**Mus musculus Etfbkmt – Electron transfer flavoprotein beta subunit lysine methyltransferase**

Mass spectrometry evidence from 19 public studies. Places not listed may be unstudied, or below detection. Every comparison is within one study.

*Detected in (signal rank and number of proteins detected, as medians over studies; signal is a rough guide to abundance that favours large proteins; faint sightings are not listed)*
* fetal liver HSPCs  #1500 of 3800 (1 study)
* hepatoma cells  #3300 of 8600 (1 study)
* Hepa 1-6 cells  #3200 of 7800 (1 study)
* liver  #3600 of 6200 (8 studies, middle half 2400 to 4200)
* adipose tissue  #4000 of 6500 (1 study)
* hepatocytes  #4400 of 7100 (2 studies, 4000 to 4700)
* brown adipose tissue  #4200 of 6100 (3 studies, 4000 to 5500)

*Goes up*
* NPLC0393 vs no NPLC0393, both with CCl4 — liver of male C57BL/6 mice — 1.5x (n=3)
* cold (5 °C) vs thermoneutral (30 °C), 3 weeks — subcutaneous white adipose tissue of male C57BL/6J mice — 2x (n=5)

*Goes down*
* wild-type Citrobacter rodentium infection vs uninfected — intestinal epithelial cells isolated from the colon of mice — 1.3x (n=2)
* CDAHFD vs regular chow — liver of mice — 2x (n=6)
* fast food-mimicking diet vs low-fat diet, both at 22 °C for 24 weeks — liver of adult male mice — 1.8x (n=6)